Histone H1.5 (H1-5) in Homo sapiens (entries 1 to 279 of 1396)

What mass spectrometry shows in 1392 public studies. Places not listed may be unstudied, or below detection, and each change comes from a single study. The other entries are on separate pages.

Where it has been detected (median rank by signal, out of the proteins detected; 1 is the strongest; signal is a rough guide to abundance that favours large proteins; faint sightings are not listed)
- telencephalic organoids — rank 2 of 5900 (1 study)
- double-positive cells — rank 4 of 5800 (1 study)
- neurons — rank 4 of 5800 (1 study)
- NCI-H660 cells — rank 7 of 9500 (1 study)
- CD8+ CAR-T cells — rank 6 of 6400 (1 study)
- pluripotent stem cells — rank 6 of 5600 (1 study)
- OMM2.3 cells — rank 5 of 3300 (1 study)
- Merkel cell carcinoma xenograft tumor (Homo sapiens with Mus musculus) — rank 12 of 11000 (1 study)
- mobilized peripheral blood CD34+ cells — rank 11 of 8300 (1 study)
- SEM cells — rank 11 of 8100 (1 study)
- intermediate monocytes — rank 8 of 4100 (1 study)
- leukemic stem/progenitor cells — rank 12 of 7800 (1 study)
- spleen — rank 8 of 3200 (1 study)
- B cells — rank 10 of 4400 (2 studies, 9 to 11)
- KM12SM cells — rank 13 of 6700 (1 study)
- KM12C cells — rank 14 of 6800 (1 study)
- HEL cells — rank 13 of 5500 (1 study)
- mammary xenograft tumor (Homo sapiens with Mus musculus) — rank 16 of 8100 (1 study)
- ES-2 cells — rank 13 of 4800 (1 study)
- IGROV1 cells — rank 15 of 5200 (1 study)
- liver metastasis — rank 18 of 7000 (1 study)
- skin-derived mast cells — rank 14 of 4100 (1 study)
- KM12 cells — rank 17 of 5500 (2 studies, 13 to 21)
- CD4+ CAR-T cells — rank 17 of 5100 (1 study)
- iPSC-derived cardiomyocyte differentiation culture — rank 16 of 4400 (1 study)
- LNCaP AI cells — rank 20 of 6700 (1 study)
- MDA-MB-435 cells — rank 11 of 2000 (1 study)
- KCNR cells — rank 23 of 8700 (1 study)
- kidney organoids — rank 16 of 3800 (2 studies, 8 to 23)
- lymphoma cell lines — rank 25 of 9100 (1 study)
- BLM cells — rank 23 of 7700 (1 study)
- LPS141 cells — rank 22 of 6600 (1 study)
- neural stem cells — rank 25 of 8400 (2 studies, 6 to 44)
- brain organoids (Homo sapiens with Oropouche virus) — rank 20 of 5200 (1 study)
- iPSC-derived cardioids — rank 19 of 4600 (1 study)
- OCI-AML3 cells — rank 19 of 4300 (3 studies, 14 to 61)
- iPSC-derived midbrain progenitor cells — rank 24 of 6700 (1 study)
- brain endothelial cells — rank 28 of 8500 (1 study)
- naive B cells — rank 13 of 1800 (1 study)
- H441 cells — rank 27 of 7600 (3 studies, 9 to 530)
- pelvis bone marrow — rank 23 of 5500 (1 study)
- LN-18 cells — rank 15 of 2300 (1 study)
- neuroepithelial stem cells — rank 18 of 3200 (1 study)
- iPSC-derived podocytes — rank 19 of 3400 (1 study)
- H460 cells — rank 22 of 4800 (2 studies, 19 to 26)
- LGG275 astrocytoma cells — rank 24 of 5300 (1 study)
- colorectal adenoma — rank 24 of 5200 (2 studies, 20 to 28)
- HPB-ALL cells — rank 19 of 3200 (1 study)
- hESC-derived organoids — rank 29 of 7200 (1 study)
- brainstem organoids — rank 19 of 3000 (1 study)
- peripheral blood AML blasts — rank 26 of 5500 (1 study)
- medulloblastoma tumor — rank 32 of 8300 (1 study)
- OMM2.5 cells — rank 21 of 3400 (1 study)
- vertebra bone marrow — rank 27 of 5400 (1 study)
- hematopoietic stem cells — rank 22 of 3500 (1 study)
- thymus — rank 21 of 3100 (1 study)
- CuFi-5 cells — rank 23 of 3700 (1 study)
- vertebra — rank 29 of 5700 (1 study)
- CD4+ T cells — rank 20 of 2700 (5 studies, 5 to 96)
- Burkitt lymphoma tumor — rank 27 of 4900 (1 study)
- JeKo-1 cells — rank 29 of 5500 (1 study)
- CaOV3 cells — rank 28 of 5000 (1 study)
- LUHMES cells — rank 28 of 4700 (2 studies, 23 to 32)
- skeletal muscle interstitial fluid — rank 8 of 380 (1 study)
- AML blasts — rank 32 of 5800 (2 studies, 31 to 32)
- P12-ICHIKAWA cells — rank 24 of 3300 (1 study)
- PEO1 cells — rank 33 of 6300 (1 study)
- kidney endothelial cells — rank 39 of 8500 (1 study)
- MV4-11 cells — rank 34 of 6300 (6 studies, 11 to 350)
- SW480 cells — rank 35 of 6700 (8 studies, middle half 14 to 82)
- aortic endothelial cells — rank 34 of 6100 (2 studies, 31 to 37)
- patient-derived glioblastoma cells — rank 28 of 4100 (1 study)
- imBMEP-A cells — rank 26 of 3500 (1 study)
- OCI-AML2 cells — rank 32 of 5200 (2 studies, 7 to 57)
- MEG-01 cells — rank 38 of 7300 (2 studies, 26 to 50)
- iPSC-derived neural cells — rank 41 of 8300 (1 study)
- CD4+CCR6+ T cells — rank 32 of 5000 (1 study)
- lung endothelial cells — rank 43 of 8500 (1 study)
- medial ganglionic eminence — rank 13 of 760 (1 study)
- jejunal enteroids — rank 39 of 6700 (1 study)
- MAST109 cells — rank 45 of 8700 (1 study)
- pelvis — rank 36 of 5400 (1 study)
- 22Rv1 cells — rank 35 of 5100 (8 studies, middle half 22 to 44)
- TIG-3 cells — rank 40 of 6700 (1 study)
- CD34+ hematopoietic stem/progenitor cells — rank 41 of 7000 (1 study)
- SUP-T1 cells — rank 26 of 2700 (2 studies, 14 to 37)
- teratoma — rank 29 of 3400 (1 study)
- PEER cells — rank 29 of 3400 (1 study)
- lateral ganglionic eminence — rank 14 of 770 (1 study)
- HT-29 cells — rank 42 of 6800 (5 studies, 10 to 560)
- ventricular zone — rank 26 of 2600 (1 study)
- prostate cancer organoids — rank 44 of 7100 (1 study)
- skin tumor — rank 31 of 3500 (2 studies, 26 to 36)
- SH-SY5Y cells — rank 45 of 7100 (16 studies, middle half 12 to 250)
- stem cell-derived cerebral organoids — rank 40 of 5600 (1 study)
- SK-MEL-147 cells — rank 48 of 8000 (1 study)
- SK-N-BE(2)-C cells — rank 37 of 4700 (1 study)
- CCRF-CEM cells — rank 33 of 3600 (1 study)
- monocytes — rank 30 of 2900 (4 studies, 13 to 76)
- prostate cancer cells — rank 47 of 7100 (3 studies, 28 to 220)
- jejunal enterocytes — rank 44 of 6200 (1 study)
- jejunal mucosa — rank 45 of 6400 (1 study)
- iPSC-derived dopaminergic neurons — rank 53 of 8800 (1 study)
- stem cell-derived islets — rank 39 of 4700 (1 study)
- liver endothelial cells — rank 53 of 8400 (1 study)
- gastric cancer cell lines — rank 50 of 7500 (1 study)
- CD34+ bone marrow cells — rank 37 of 4100 (1 study)
- embryonic stem cells — rank 49 of 7100 (6 studies, 9 to 180)
- H1975 cells — rank 32 of 3000 (1 study)
- frontal lobe — rank 32 of 3000 (1 study)
- regulatory T cells — rank 33 of 3100 (1 study)
- blood neutrophils — rank 35 of 3500 (10 studies, middle half 27 to 77)
- activated CD4+ T cells — rank 35 of 3400 (1 study)
- AC16 cells — rank 48 of 6500 (2 studies, 36 to 61)
- A375R cells — rank 46 of 5600 (1 study)
- air-liquid interface bronchial epithelial cultures (Homo sapiens with Rhinovirus C) — rank 27 of 1900 (1 study)
- iPSC-derived cardiac cells — rank 52 of 6800 (1 study)
- ML-2 cells — rank 48 of 5800 (1 study)
- BeWo b30 cells — rank 40 of 4000 (1 study)
- PNT1A cells — rank 46 of 5300 (1 study)
- HSC-6 cells — rank 36 of 3200 (1 study)
- differentiated neurons — rank 36 of 3200 (1 study)
- peripheral blood leukemia cells — rank 48 of 5600 (3 studies, 38 to 59)
- transplanted colon organoids — rank 45 of 4700 (1 study)
- umbilical cord blood — rank 31 of 2200 (1 study)
- astrocytes (Homo sapiens with Human immunodeficiency virus 1 with Severe acute respiratory syndrome coronavirus 2) — rank 50 of 5600 (1 study)
- pancreatic cancer cells — rank 53 of 6300 (3 studies, 22 to 3200)
- PL-21 cells — rank 51 of 5700 (1 study)
- aortic smooth muscle cells — rank 50 of 5300 (1 study)
- patient-derived tumoroids — rank 57 of 6600 (1 study)
- metastatic pancreatic ductal adenocarcinoma tumor — rank 60 of 7000 (1 study)
- HSB-2 cells — rank 42 of 3300 (1 study)
- EOL-1 cells — rank 56 of 5900 (1 study)
- MFM223 and MDA-MB-231 cells — rank 61 of 6900 (1 study)
- SKM-1 cells — rank 57 of 6000 (1 study)
- RS4;11 cells — rank 57 of 5800 (1 study)
- HMy2.C1R cells — rank 66 of 7700 (1 study)
- D283 Med cells — rank 74 of 9600 (1 study)
- cardiac endothelial cells — rank 70 of 8400 (1 study)
- MD55A3 cells — rank 67 of 7700 (1 study)
- low-density neutrophils — rank 44 of 3200 (1 study)
- KG-1 cells — rank 60 of 6000 (1 study)
- skull bone marrow — rank 51 of 4300 (1 study)
- trophectoderm-like cells — rank 72 of 8600 (1 study)
- KG-1a cells — rank 60 of 6000 (1 study)
- MOLT-16 cells — rank 45 of 3400 (1 study)
- endothelial colony forming cells — rank 71 of 8300 (1 study)
- SeAx cells — rank 46 of 3500 (1 study)
- diffuse intrinsic pontine glioma cells — rank 40 of 2600 (1 study)
- striatum — rank 23 of 840 (1 study)
- bone marrow leukemic blasts — rank 37 of 2200 (1 study)
- SU.86.86 cells — rank 71 of 7900 (1 study)
- peripheral blood leukocytes — rank 51 of 4100 (1 study)
- NBL-S cells — rank 50 of 3900 (1 study)
- SK-MEL-2 cells — rank 65 of 6600 (1 study)
- induced regulatory T cells — rank 48 of 3500 (1 study)
- ME-1 cells — rank 62 of 5800 (1 study)
- CD8+ T cell clones — rank 44 of 2800 (1 study)
- TT cells — rank 75 of 8100 (1 study)
- SK-BR-3 cells — rank 63 of 5600 (3 studies, 9 to 71)
- DAOY cells — rank 65 of 5900 (2 studies, 8 to 120)
- differentiated SH-SY5Y cells — rank 31 of 1300 (1 study)
- CD8+ T cells — rank 39 of 2100 (5 studies, 23 to 730)
- intrahepatic cholangiocarcinoma cell lines — rank 44 of 2700 (1 study)
- iPSC-derived neurons — rank 71 of 6800 (6 studies, 25 to 130)
- induced hepatocytes — rank 67 of 5900 (1 study)
- LOUCY cells — rank 53 of 3600 (1 study)
- embryoid bodies — rank 75 of 7200 (1 study)
- cardiac microtissue — rank 52 of 3300 (1 study)
- SK-MEL-239 cells — rank 62 of 4700 (1 study)
- AMO-1 cells — rank 57 of 3900 (2 studies, 32 to 82)
- astrocytes (Homo sapiens with Severe acute respiratory syndrome coronavirus 2) — rank 68 of 5600 (1 study)
- HLE-B3 cells — rank 62 of 4600 (1 study)
- KURAMOCHI cells — rank 65 of 5100 (1 study)
- SIG-M5 cells — rank 70 of 5800 (1 study)
- HMC3 cells — rank 83 of 8100 (2 studies, 9 to 160)
- H1299 cells — rank 79 of 7300 (3 studies, 34 to 120)
- SK-N-BE(2) cells (Homo sapiens with Human alphaherpesvirus 3) — rank 70 of 5600 (1 study)
- SD-1 cells — rank 71 of 5700 (1 study)
- melanoma tumor — rank 49 of 2700 (1 study)
- SET-2 cells — rank 73 of 5900 (1 study)
- IMR-90 cells — rank 82 of 7500 (1 study)
- pericytes (Homo sapiens with Severe acute respiratory syndrome coronavirus 2) — rank 77 of 6500 (1 study)
- pericytes (Homo sapiens with Human immunodeficiency virus 1 with Severe acute respiratory syndrome coronavirus 2) — rank 78 of 6500 (1 study)
- NCI-H23 cells — rank 72 of 5400 (2 studies, 62 to 81)
- Calu-3 cells — rank 84 of 7400 (2 studies, 41 to 130)
- H1944 cells — rank 51 of 2700 (1 study)
- SNU-387 cells — rank 80 of 6300 (2 studies, 25 to 140)
- blood outgrowth endothelial cells — rank 92 of 8300 (1 study)
- peripheral blood mononuclear cells — rank 79 of 5900 (5 studies, 16 to 2200)
- THP-1 cells — rank 69 of 4400 (19 studies, middle half 16 to 110)
- 143B cells — rank 70 of 4500 (1 study)
- Mono-Mac-6 cells — rank 81 of 6000 (1 study)
- THP-1 cells (Homo sapiens with Semliki Forest virus) — rank 74 of 4900 (1 study)
- OVCAR-8 cells — rank 82 of 6000 (3 studies, 82 to 270)
- cortical organoids — rank 74 of 4800 (5 studies, 48 to 470)
- BT40 cells — rank 73 of 4600 (1 study)
- Huh7 cells (Homo sapiens with MERS coronavirus) — rank 89 of 6900 (1 study)
- Jurkat cells — rank 76 of 5000 (20 studies, middle half 16 to 140)
- SW1463 cells — rank 100 of 8600 (1 study)
- dorsal subventricular zone — rank 30 of 770 (1 study)
- conventional CD4+ T cells — rank 60 of 3000 (1 study)
- OCI cells — rank 59 of 2900 (1 study)
- SK-N-BE(2) cells — rank 90 of 6600 (2 studies, 48 to 130)
- colon goblet cells — rank 91 of 6800 (1 study)
- induced neurons — rank 85 of 5900 (5 studies, 35 to 1900)
- BE(2)-C cells — rank 82 of 5400 (2 studies, 9 to 160)
- HEL92.1.7 cells — rank 86 of 5800 (1 study)
- A1847 cells — rank 75 of 4400 (1 study)
- choroid plexus organoids — rank 90 of 6300 (1 study)
- BT-474 cells — rank 89 of 6100 (3 studies, 26 to 300)
- monocytes (Homo sapiens with Zika virus) — rank 61 of 2800 (1 study)
- T-ALL cells — rank 80 of 4800 (2 studies, 34 to 120)
- SK-N-SH cells (Homo sapiens with Japanese encephalitis virus) — rank 66 of 3200 (1 study)
- head and neck squamous cell carcinoma tumor — rank 110 of 9200 (1 study)
- neural progenitor cells — rank 95 of 6500 (4 studies, 2 to 200)
- CD3+ T cells — rank 66 of 3100 (1 study)
- gingival crevicular fluid (Homo sapiens with microbial community) — rank 59 of 2500 (1 study)
- MCF10A cells — rank 80 of 4500 (10 studies, middle half 40 to 190)
- HCT-15 cells — rank 88 of 5400 (1 study)
- oral squamous cell carcinoma — rank 81 of 4600 (1 study)
- LS1034 cells — rank 110 of 7900 (1 study)
- HGEK-16 gingival keratinocytes — rank 68 of 3100 (1 study)
- cerebral organoids — rank 90 of 5400 (9 studies, middle half 47 to 190)
- endometrial organoids — rank 40 of 1100 (1 study)
- N/TERT-1 keratinocytes — rank 100 of 6900 (1 study)
- ascending colon — rank 61 of 2300 (1 study)
- lentoid bodies — rank 120 of 8700 (1 study)
- VL-17A cells — rank 100 of 6100 (1 study)
- iPSC-derived neuronal cells — rank 110 of 7600 (1 study)
- liver sinusoidal endothelial cells — rank 110 of 6800 (1 study)
- cerebellar white matter — rank 39 of 890 (1 study)
- fibroblasts — rank 99 of 5700 (6 studies, 11 to 680)
- PSN1 cells — rank 120 of 8900 (1 study)
- EGI-1 cells — rank 100 of 5800 (1 study)
- stratum corneum — rank 79 of 3500 (1 study)
- MM6 cells — rank 100 of 5900 (1 study)
- SNU-C5 cells (Homo sapiens with Escherichia coli) — rank 130 of 9100 (1 study)
- T cells — rank 82 of 3700 (7 studies, 7 to 1300)
- monocyte-derived macrophages — rank 88 of 4300 (9 studies, middle half 49 to 320)
- low-grade serous ovarian carcinoma cell lines — rank 100 of 5500 (1 study)
- SNU-C5 cells — rank 120 of 8000 (1 study)
- OCI-AML5 cells — rank 100 of 5900 (1 study)
- C1R cells — rank 65 of 2200 (1 study)
- neutrophils — rank 74 of 2900 (5 studies, 30 to 270)
- ovarian tumor — rank 120 of 7300 (3 studies, 100 to 170)
- Mast97 cells — rank 130 of 8700 (1 study)
- intracellular in epithelial cells (Pseudomonas aeruginosa with Homo sapiens) — rank 91 of 4200 (1 study)
- pluripotent stem cell-derived neurons — rank 91 of 4100 (1 study)
- glioblastoma tumor — rank 80 of 3100 (1 study)
- THP-1 cells (Homo sapiens with Mycobacterium marinum) — rank 79 of 3100 (1 study)
- induced pluripotent stem cells — rank 120 of 7000 (20 studies, middle half 30 to 230)
- OV231 cells — rank 120 of 7200 (1 study)
- memory T cells — rank 110 of 5500 (1 study)
- MCF7-TR cells — rank 52 of 1300 (1 study)
- pheochromocytoma cells — rank 88 of 3600 (1 study)
- chorionic villus — rank 38 of 680 (1 study)
- naive T cells — rank 110 of 5400 (1 study)
- HGEK-16 gingival keratinocytes (Homo sapiens with Aggregatibacter aphrophilus with Aggregatibacter actinomycetemcomitans) — rank 85 of 3300 (1 study)
- placental villi (Homo sapiens with Zika virus) — rank 85 of 3200 (1 study)
- Huh7 cells — rank 120 of 6200 (13 studies, middle half 61 to 180)
- testicular peritubular cells — rank 76 of 2600 (2 studies, 50 to 100)
- alveolar type 2 epithelial cells — rank 77 of 2600 (1 study)
- enteroids — rank 120 of 6300 (1 study)
- gingival fibroblasts (Homo sapiens with Human alphaherpesvirus 1) — rank 110 of 5200 (1 study)
- cerebellar cortex — rank 43 of 790 (1 study)
- HK-2 cells — rank 100 of 4600 (2 studies, 26 to 180)
- LNCaP cells — rank 110 of 5000 (8 studies, middle half 79 to 170)
- medulloblastoma — rank 140 of 7700 (2 studies, 27 to 240)
- LP-1 cells — rank 140 of 8100 (1 study)
- A431 cells — rank 120 of 6200 (4 studies, 16 to 340)
- SK-N-SH cells (Homo sapiens with West Nile virus) — rank 88 of 3200 (1 study)
- distal colon — rank 62 of 1600 (1 study)
- 1321N1 cells — rank 160 of 11000 (1 study)
- myotubes — rank 79 of 2500 (3 studies, 17 to 440)
- ChiPS4 cells — rank 98 of 3900 (1 study)
- SK-N-SH cells — rank 91 of 3300 (1 study)
- duodenum — rank 60 of 1300 (2 studies, 40 to 79)
- saliva (microbial community with Homo sapiens) — rank 61 of 1400 (1 study)